Gallus gallus C11H19orf12 (C19orf12 homolog)

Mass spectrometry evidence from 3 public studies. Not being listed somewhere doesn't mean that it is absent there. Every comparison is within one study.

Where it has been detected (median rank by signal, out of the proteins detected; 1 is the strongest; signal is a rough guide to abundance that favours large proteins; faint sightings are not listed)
- chondrogenic micromass culture; no. 3500 of 5900 (1 study)
- bursa of Fabricius (Gallus gallus with Reticuloendotheliosis virus); no. 3700 of 5600 (1 study)

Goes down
- day 6 vs day 1 of chondrogenic culture — chondrogenic micromass cultures from chicken embryonic limb bud chondroprogenitor cells — 4.1-fold (n=3)

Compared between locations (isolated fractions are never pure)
- migrasomes (collagen) vs cell body — Gallus gallus embryo cells — 1.4-fold higher (n=3)